## H1 histone family, member 0 (h1f0), Danio rerio [Q6NYV3]

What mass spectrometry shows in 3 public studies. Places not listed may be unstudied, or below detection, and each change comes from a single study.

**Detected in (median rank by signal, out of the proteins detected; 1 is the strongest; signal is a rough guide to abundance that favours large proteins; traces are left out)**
atrium | #320 of 5300 (1 study)
ventricle | #340 of 5000 (1 study)
larva | #390 of 1300 (1 study)
larval trunk | #1700 of 5700 (1 study)